yip5 Protein YIP5, Schizosaccharomyces pombe [Q9UTD3]

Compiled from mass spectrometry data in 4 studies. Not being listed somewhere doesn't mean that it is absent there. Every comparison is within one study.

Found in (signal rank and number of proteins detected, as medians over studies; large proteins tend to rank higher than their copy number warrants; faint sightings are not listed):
  cultured cells | #2000 of 3600 (1 study)

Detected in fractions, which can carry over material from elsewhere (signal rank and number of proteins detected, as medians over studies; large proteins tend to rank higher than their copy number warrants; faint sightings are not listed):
  cultured cells, culture medium | #710 of 2800 (1 study)

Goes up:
  thiamine (3 h, slp1 repression) vs no thiamine (3 h) [fission yeast p41-nmt1:slp1 cells grown in EMM]: 1.6x (n=4)
  thiamine (4 h, slp1 repression) vs 0 h [fission yeast p41-nmt1:slp1 cells grown in EMM]: 2.2x (n=4)
  thiamine (5 h, slp1 repression) vs 0 h [fission yeast p41-nmt1:slp1 cells grown in EMM]: 2.4x (n=4)
  thiamine (6 h, slp1 repression) vs 0 h [fission yeast p41-nmt1:slp1 cells grown in EMM]: 2.4x (n=4)
  phosphate-free medium for 4 h vs before starvation [Schizosaccharomyces pombe whole-cell lysates]: 1.5x
  phosphate-free medium for 8 h vs before starvation [Schizosaccharomyces pombe whole-cell lysates]: 1.9x
  phosphate-free medium for 12 h vs before starvation [Schizosaccharomyces pombe whole-cell lysates]: 2.1x
  phosphate-free medium for 24 h vs before starvation [Schizosaccharomyces pombe whole-cell lysates]: 2.1x

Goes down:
  phosphate starvation for 12 h vs phosphate-replete medium [culture medium of Schizosaccharomyces pombe cells grown in defined synthetic medium for 12 h]: 1.7x (n=3)